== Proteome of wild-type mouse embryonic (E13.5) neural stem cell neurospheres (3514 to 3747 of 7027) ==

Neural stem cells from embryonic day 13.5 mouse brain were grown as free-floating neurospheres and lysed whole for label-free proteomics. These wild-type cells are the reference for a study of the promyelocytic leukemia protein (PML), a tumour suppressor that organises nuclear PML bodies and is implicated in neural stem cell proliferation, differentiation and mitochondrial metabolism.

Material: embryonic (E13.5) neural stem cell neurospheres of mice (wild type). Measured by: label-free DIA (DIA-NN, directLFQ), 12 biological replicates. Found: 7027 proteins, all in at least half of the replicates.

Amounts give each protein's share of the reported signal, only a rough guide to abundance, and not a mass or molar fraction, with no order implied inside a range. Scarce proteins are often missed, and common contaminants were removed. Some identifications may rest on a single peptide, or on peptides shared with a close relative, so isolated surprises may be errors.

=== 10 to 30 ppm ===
- Aamp, Angio-associated migratory cell protein [J3QN89]
- Abca3, Phospholipid-transporting ATPase ABCA3 [Q8R420]
- Abcd2, ATP-binding cassette sub-family D member 2 [Q61285]
- Agap3, Arf-GAP with GTPase, ANK repeat and PH domain-containing protein 3 [Q8VHH5]
- Aida, Axin interactor, dorsalization-associated protein [Q8C4Q6]
- Aip, AH receptor-interacting protein [O08915]
- Akt3, RAC-gamma serine/threonine-protein kinase [Q9WUA6]
- Aldh16a1, Aldehyde dehydrogenase family 16 member A1 [Q571I9]
- Als2, Alsin [Q920R0]
- Ankhd1, Ankyrin repeat and KH domain containing 1 [E9PUR0]
- Apbb1, Amyloid beta precursor protein binding family B member 1 [Q9QXJ1]
- Apc2, Adenomatous polyposis coli protein 2 [Q9Z1K7]
- Arfgap3, ADP-ribosylation factor GTPase-activating protein 3 [Q9D8S3]
- Arfip1, Arfaptin-1 [G5E8V9]
- Arhgap10, Rho GTPase-activating protein 10 [Q6Y5D8]
- Arhgap17, Rho GTPase-activating protein 17 [Q3UIA2]
- Asf1a/Asf1b, Histone chaperone ASF1A [Q9CQE6]
- Atg4b, Cysteine protease ATG4B [Q8BGE6]
- Atp2c1, Calcium-transporting ATPase type 2C member 1 [Q80XR2]
- Atp5mc2, ATP synthase F(0) complex subunit C2, mitochondrial [P56383]
- Atpaf2, ATP synthase mitochondrial F1 complex assembly factor 2 [Q91YY4]
- Camsap1, Calmodulin-regulated spectrin-associated protein 1 [A2AHC3]
- Carhsp1, Calcium-regulated heat stable protein 1 [Q9CR86]
- Cd1d1, Antigen-presenting glycoprotein CD1d1 [P11609]
- Cdc42bpa, Serine/threonine-protein kinase MRCK alpha [Q3UU96]
- Cdc42ep1, Cdc42 effector protein 1 [Q91W92]
- Cdca8, Borealin [Q8BHX3]
- Cdk5rap3, CDK5 regulatory subunit-associated protein 3 [Q99LM2]
- Chd2, Chromodomain-helicase-DNA-binding protein 2 [E9PZM4]
- Chst7, Carbohydrate sulfotransferase 7 [Q9EP78]
- Cit, Citron Rho-interacting kinase [P49025]
- Clip1/Clip2, CAP-Gly domain-containing linker protein 1 [Q922J3]
- Coa7, Cytochrome c oxidase assembly factor 7 [Q921H9]
- Cobll1, Cordon-bleu protein-like 1 [Q3UMF0]
- Cog2, Conserved oligomeric Golgi complex subunit 2 [Q921L5]
- Cops7b, COP9 signalosome complex subunit 7b [Q8BV13]
- Cops8, COP9 signalosome complex subunit 8 [Q8VBV7]
- Coq5, 2-methoxy-6-polyprenyl-1,4-benzoquinol methylase, mitochondrial [Q9CXI0]
- Coq6, Ubiquinone biosynthesis monooxygenase COQ6, mitochondrial [Q8R1S0]
- Cox6a1, Cytochrome c oxidase subunit 6A1, mitochondrial [P43024]
- Cox7a2l, Cytochrome c oxidase subunit 7A2-like, mitochondrial [Q61387]
- Cpt1c, Palmitoyl thioesterase CPT1C [Q8BGD5]
- Cspg5, Chondroitin sulfate proteoglycan 5 [Q71M36]
- Cwc27, Spliceosome-associated protein CWC27 homolog [Q3TKY6]
- Cyp2j9, unspecific monooxygenase [Q924D1]
- Cyth2, Cytohesin-2 [P63034]
- Dcaf13, DDB1- and CUL4-associated factor 13 [Q6PAC3]
- Dcc, Netrin receptor DCC [P70211]
- Dcxr, L-xylulose reductase [Q91X52]
- Ddx47, Probable ATP-dependent RNA helicase DDX47 [Q9CWX9]
- Ddx54, ATP-dependent RNA helicase DDX54 [Q8K4L0]
- Dgcr8, Microprocessor complex subunit DGCR8 [Q9EQM6]
- Dhps, Deoxyhypusine synthase [Q3TXU5]
- Dhx37, DEAH (Asp-Glu-Ala-His) box polypeptide 37 [Q6NZL1]
- Dlg3, Disks large homolog 3 [P70175]
- Dpy19l1, Protein C-mannosyl-transferase DPY19L1 [A6X919]
- Dzip3, E3 ubiquitin-protein ligase DZIP3 [Q7TPV2]
- Eed, Polycomb protein EED [Q921E6]
- Eif1ad, Probable RNA-binding protein EIF1AD [Q3THJ3]
- Elovl5, Very long chain fatty acid elongase 5 [Q8BHI7]
- Emc10, ER membrane protein complex subunit 10 [Q3TAS6]
- Epb41l1, Band 4.1-like protein 1 [Q9Z2H5]
- Epha5, Ephrin type-A receptor 5 [Q60629]
- Ephb3, Ephrin type-B receptor 3 [P54754]
- Ephx2, Bifunctional epoxide hydrolase 2 [P34914]
- Erap1, Endoplasmic reticulum aminopeptidase 1 [Q9EQH2]
- Exosc3, Exosome complex component RRP40 [Q7TQK4]
- Exosc4, Exosome complex component RRP41 [Q921I9]
- Fastkd2, FAST kinase domain-containing protein 2, mitochondrial [Q922E6]
- Fgd1, FYVE, RhoGEF and PH domain-containing protein 1 [P52734]
- Fis1, Mitochondrial fission 1 protein [Q9CQ92]
- Focad, Focadhesin [A2AKG8]
- Galnt7, N-acetylgalactosaminyltransferase 7 [Q80VA0]
- Gdpd5, Glycerophosphodiester phosphodiesterase domain-containing protein 5 [Q640M6]
- Git2, ARF GTPase-activating protein GIT2 [Q9JLQ2]
- Gmppa, Mannose-1-phosphate guanylyltransferase regulatory subunit alpha [Q922H4]
- Gng5, Guanine nucleotide-binding protein G(I)/G(S)/G(O) subunit gamma-5 [Q80SZ7]
- Golga7, Golgin subfamily A member 7 [Q91W53]
- Gpkow, G-patch domain and KOW motifs-containing protein [Q56A08]
- Gtf3c2, General transcription factor 3C polypeptide 2 [Q8BL74]
- Gtf3c6, General transcription factor 3C polypeptide 6 [Q9D8P7]
- Guf1, Translation factor Guf1, mitochondrial [Q8C3X4]
- Haus6, HAUS augmin-like complex, subunit 6 [Q6NV99]
- Hdac6, Protein deacetylase HDAC6 [Q9Z2V5]
- Hectd3, E3 ubiquitin-protein ligase HECTD3 [Q3U487]
- Hira, Protein HIRA [Q61666]
- Homer1, Homer protein homolog 1 [Q9Z2Y3]
- Hspbp1, Hsp70-binding protein 1 [Q99P31]
- Iap, IgE-binding protein [P03975]
- Ift140, Intraflagellar transport protein 140 homolog [E9PY46]
- Igdcc4, Immunoglobulin superfamily DCC subclass member 4 [Q9EQS9]
- Igfbp2, Insulin-like growth factor-binding protein 2 [P47877]
- Impa2, Inositol monophosphatase 2 [Q91UZ5]
- Ints8, Integrator complex subunit 8 [Q80V86]
- Isca1, Iron-sulfur cluster assembly 1 homolog, mitochondrial [Q9D924]
- Isca2, Iron-sulfur cluster assembly 2 homolog, mitochondrial [Q9DCB8]
- Itch, E3 ubiquitin-protein ligase Itchy [Q8C863]
- Itm2b, Integral membrane protein 2B [O89051]
- Kalrn, Kalirin [A2CG49]
- Kcnd3, A-type voltage-gated potassium channel KCND3 [Q9Z0V1]
- Kcnj10, ATP-sensitive inward rectifier potassium channel 10 [Q9JM63]
- Kctd12, BTB/POZ domain-containing protein KCTD12 [Q6WVG3]
- Kif3b, Kinesin-like protein KIF3B [Q61771]
- Klhl5, Kelch-like 5 [Q6PFE1]
- Lamtor1, Ragulator complex protein LAMTOR1 [Q9CQ22]
- Lpcat3, Lysophospholipid acyltransferase 5 [Q91V01]
- Lrch3, DISP complex protein LRCH3 [Q8BVU0]
- Lrrn1, Leucine-rich repeat neuronal protein 1 [Q61809]
- LRWD1, Leucine-rich repeat and WD repeat-containing protein 1 [Q8BUI3]
- Lsm8, U6 snRNA-associated Sm-like protein LSm8 [Q6ZWM4]
- Marcksl1, MARCKS-related protein [P28667]
- Mcam, Cell surface glycoprotein MUC18 [Q8R2Y2]
- Mcm3ap, Germinal-center associated nuclear protein [Q9WUU9]
- Mettl16, RNA N(6)-adenosine-methyltransferase METTL16 [Q9CQG2]
- Mocs3, Adenylyltransferase and sulfurtransferase MOCS3 [A2BDX3]
- Mpc1, Mitochondrial pyruvate carrier 1 [P63030]
- Mphosph8, M-phase phosphoprotein 8 [Q3TYA6]
- Mrpl19, Large ribosomal subunit protein bL19m [Q9D338]
- Mrpl27, Large ribosomal subunit protein bL27m [Q99N92]
- Mrpl55, Large ribosomal subunit protein mL55 [Q9CZ83]
- Mrps6, Small ribosomal subunit protein bS6m [P58064]
- Mtpn, Myotrophin [P62774]
- Naa40, N-alpha-acetyltransferase 40 [Q8VE10]
- Ndufaf4, NADH dehydrogenase [ubiquinone] 1 alpha subcomplex assembly factor 4 [Q9D1H6]
- Nefl/Nefm/Vim/…, Neurofilament light polypeptide [P08551]
- Nelfa, Negative elongation factor A [Q8BG30]
- Nelfcd, Negative elongation factor D [Q922L6]
- Nfu1, NFU1 iron-sulfur cluster scaffold homolog, mitochondrial [Q9QZ23]
- Nkiras2, NF-kappa-B inhibitor-interacting Ras-like protein 2 [Q9CR56]
- Noc4l, Nucleolar complex protein 4 homolog [Q8BHY2]
- Nol7, U3 small nucleolar RNA-associated protein NOL7 [Q9D7Z3]
- Nt5c2, Cytosolic purine 5'-nucleotidase [Q3V1L4]
- Nudt10/Nudt11, Diphosphoinositol polyphosphate phosphohydrolase 3-alpha [P0C027]
- Ogfod1, Prolyl 3-hydroxylase OGFOD1 [Q3U0K8]
- Olfm2, Noelin-2 [Q8BM13]
- Osbpl2, Oxysterol-binding protein-related protein 2 [Q8BX94]
- Osbpl6, Oxysterol-binding protein-related protein 6 [Q8BXR9]
- Pacc1, Proton-activated chloride channel [Q9D771]
- Pacsin3, Protein kinase C and casein kinase II substrate protein 3 [Q99JB8]
- Panx1, Pannexin-1 [Q9JIP4]
- Pard3, Partitioning defective 3 homolog [Q99NH2]
- Pcbd2, Pterin-4-alpha-carbinolamine dehydratase 2 [Q9CZL5]
- Pdpk1, 3-phosphoinositide-dependent protein kinase 1 [Q9Z2A0]
- Pi4kb, Phosphatidylinositol 4-kinase beta [Q8BKC8]
- Plcb1, 1-phosphatidylinositol 4,5-bisphosphate phosphodiesterase beta-1 [Q9Z1B3]
- Plxna1, Plexin-A1 [P70206]
- Ppil4, Peptidyl-prolyl cis-trans isomerase-like 4 [Q9CXG3]
- Ppm1e, Protein phosphatase 1E [Q80TL0]
- Ppp1r14c, Protein phosphatase 1 regulatory subunit 14C [Q8R4S0]
- Praf2, PRA1 family protein 2 [Q9JIG8]
- Prim2, DNA primase large subunit [P33610]
- Pros1, Vitamin K-dependent protein S [Q08761]
- Ptdss1, Phosphatidylserine synthase 1 [Q99LH2]
- Ptpn12, Tyrosine-protein phosphatase non-receptor type 12 [P35831]
- Ptpn2, Tyrosine-protein phosphatase non-receptor type 2 [Q06180]
- Pttg1ip, Pituitary tumor-transforming gene 1 protein-interacting protein [Q8R143]
- Pwp2, Periodic tryptophan protein 2 homolog [Q8BU03]
- Qrich1, Transcriptional regulator QRICH1 [Q3UA37]
- Rab33a, Ras-related protein Rab-33A [P97950]
- Rab4a, Ras-related protein Rab-4A [P56371]
- Rad23b, UV excision repair protein RAD23 homolog B [P54728]
- Rap2c, Ras-related protein Rap-2c [Q8BU31]
- Rasa2, Ras GTPase-activating protein 2 [P58069]
- Rb1cc1, RB1-inducible coiled-coil protein 1 [Q9ESK9]
- Rbm12b2/Rbm12b1, RNA-binding protein 12B-B [Q66JV4]
- Rbm5, RNA-binding protein 5 [Q91YE7]
- Rfk, Riboflavin kinase [Q8CFV9]
- Rftn2, Raftlin-2 [Q8CHX7]
- Rgma, Repulsive guidance molecule A [Q6PCX7]
- Ring1/Rnf2, E3 ubiquitin-protein ligase RING1 [O35730]
- Rnf114, E3 ubiquitin-protein ligase RNF114 [Q9ET26]
- Rnf13, E3 ubiquitin-protein ligase RNF13 [O54965]
- Scaper, S phase cyclin A-associated protein in the ER [F8VQ70]
- Sdcbp, Syntenin-1 [O08992]
- Selenof, Selenoprotein F [Q9ERR7]
- Selenoh, Selenoprotein H [Q3UQA7]
- Selenot, Thioredoxin reductase-like selenoprotein T [P62342]
- Sh3glb2, Endophilin-B2 [Q8R3V5]
- Shc3, SHC-transforming protein 3 [Q61120]
- Sirpa, Tyrosine-protein phosphatase non-receptor type substrate 1 [P97797]
- Slc16a1, Monocarboxylate transporter 1 [P53986]
- Slc25a23, Mitochondrial adenyl nucleotide antiporter SLC25A23 [Q6GQS1]
- Slc25a51, Mitochondrial nicotinamide adenine dinucleotide transporter SLC25A51 [Q5HZI9]
- Snx18, Sorting nexin-18 [Q91ZR2]
- Sox3, Transcription factor SOX-3 [P53784]
- Spire1, Protein spire homolog 1 [Q52KF3]
- Sri, Sorcin [Q6P069]
- Srp19, Signal recognition particle 19 kDa protein [Q9D7A6]
- Stam2, Signal transducing adapter molecule 2 [O88811]
- Stx4, Syntaxin-4 [P70452]
- Stx5, Syntaxin-5 [Q8K1E0]
- Suz12, Polycomb protein Suz12 [Q80U70]
- Syf2, Pre-mRNA-splicing factor SYF2 [Q9D198]
- Tanc1, Protein TANC1 [Q0VGY8]
- Tdh, L-threonine 3-dehydrogenase, mitochondrial [Q8K3F7]
- Tecpr1, Tectonin beta-propeller repeat-containing protein 1 [Q80VP0]
- Thoc3, THO complex subunit 3 [Q8VE80]
- Thoc6, THO complex subunit 6 homolog [Q5U4D9]
- Timm13, Mitochondrial import inner membrane translocase subunit Tim13 [P62075]
- Timm23, Mitochondrial import inner membrane translocase subunit Tim23 [Q9WTQ8]
- Tle3/Tle1/Tle4, Transducin-like enhancer protein 3 [Q08122]
- Tmco1, Calcium load-activated calcium channel [Q921L3]
- Tmem177, Transmembrane protein 177 [Q8BPE4]
- Tmem209, Transmembrane protein 209 [Q8BRG8]
- Tmem68, DGAT1/2-independent enzyme synthesizing storage lipids [Q9D850]
- Tmem9b, Transmembrane protein 9B [Q9JJR8]
- Tp53bp2, Apoptosis-stimulating of p53 protein 2 [Q8CG79]
- Tra2a, Transformer-2 protein homolog alpha [Q6PFR5]
- Trappc1, Trafficking protein particle complex subunit 1 [Q5NCF2]
- Trim24, Transcription intermediary factor 1-alpha [Q64127]
- Tsc22d4, TSC22 domain family protein 4 [Q9EQN3]
- Tspan3, Tetraspanin-3 [Q9QY33]
- Ttc27, Tetratricopeptide repeat protein 27 [Q8CD92]
- Ttc7b, Tetratricopeptide repeat protein 7B [E9Q6P5]
- Tubgcp4, Gamma-tubulin complex component 4 [Q9D4F8]
- Txnl4a, Thioredoxin-like protein 4A [P83877]
- Uap1, UDP-N-acetylhexosamine pyrophosphorylase [Q91YN5]
- Ubl5, Ubiquitin-like protein 5 [Q9EPV8]
- Upf3b, UPF3 regulator of nonsense transcripts homolog B (yeast) [Q3ULL6]
- Uqcr10, Cytochrome b-c1 complex subunit 9 [Q8R1I1]
- Usp11, Ubiquitin carboxyl-terminal hydrolase 11 [Q99K46]
- Usp3, Ubiquitin carboxyl-terminal hydrolase 3 [Q91W36]
- Usp40, Ubiquitin carboxyl-terminal hydrolase 40 [Q8BWR4]
- Utp25, U3 small nucleolar RNA-associated protein 25 homolog [Q8BTT6]
- Vrk3, Serine/threonine-protein kinase VRK3 [Q8K3G5]
- Wasf2, Actin-binding protein WASF2 [Q8BH43]
- Washc1, WASH complex subunit 1 [Q8VDD8]
- Wdhd1, WD repeat and HMG-box DNA-binding protein 1 [P59328]
- Wdr3, WD repeat-containing protein 3 [Q8BHB4]
- Wwox, WW domain-containing oxidoreductase [Q91WL8]
- Xpr1, Solute carrier family 53 member 1 [Q9Z0U0]
- Yy1, Transcriptional repressor protein YY1 [Q00899]
- Zhx3, Zinc fingers and homeoboxes protein 3 [Q8C0Q2]
- Zwint, Outer kinetochore KNL1 complex subunit ZWINT [Q9CQU5]